hmoA – Heme-degrading monooxygenase HmoA in Bacillus subtilis

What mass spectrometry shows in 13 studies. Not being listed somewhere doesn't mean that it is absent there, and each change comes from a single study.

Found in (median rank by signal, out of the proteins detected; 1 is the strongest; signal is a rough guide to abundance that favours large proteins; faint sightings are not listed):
- spores and germinating cells — rank 330 of 1500 (1 study)
- spores — rank 450 of 1300 (1 study)
- cultured cells — rank 560 of 1600 (9 studies, middle half 460 to 650)
- pellicle biofilm — rank 1100 of 2500 (1 study)

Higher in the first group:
- 75 g/L surfactin (10 min) vs untreated, in Bacillus subtilis strain 168 (KM0) cells grown in mineral salt medium: 1.9× (n=3)
- 1 mM diamide for 1 h vs untreated control, in cytosolic proteins of Bacillus subtilis 168 trp+ grown in Belitsky minimal medium: 5.9× (n=3)
- 3% ethanol (60 min) vs untreated, in Bacillus subtilis PY79 wild-type cells: 5.9× (n=3)
- 3% ethanol (60 min) vs untreated, in stressosome deletion strain, in Bacillus subtilis PY79 cells with clean deletion of rsbRA-rsbS and all other stressosome components: 2.7× (n=3)
- 3% ethanol (60 min) vs untreated, in rsbRA/rsbS stop-codon strain, in Bacillus subtilis PY79 cells with stop codons in rsbRA and rsbS and deletion of other stressosome components: 2.6× (n=3)
- stressosome component deletion vs wild type, untreated, in Bacillus subtilis PY79 cells with clean deletion of rsbRA-rsbS and all other stressosome components vs Bacillus subtilis PY79 wild-type cells: 3.1× (n=3)
- rsbRA and rsbS stop codons with other stressosome component deletions vs wild type, untreated, in Bacillus subtilis PY79 cells with stop codons in rsbRA and rsbS and deletion of other stressosome components vs Bacillus subtilis PY79 wild-type cells: 3.3× (n=3)
- transition phase vs late exponential phase, wild type, in Bacillus subtilis 168 cells grown in LB: 1.6× (n=4)
- 20 h vs 8 h of biofilm growth, in pellicle biofilm of Bacillus subtilis NCIB 3610: 5.8× (n=3)
- 32 h vs 8 h of biofilm growth, in pellicle biofilm of Bacillus subtilis NCIB 3610: 6.2× (n=3)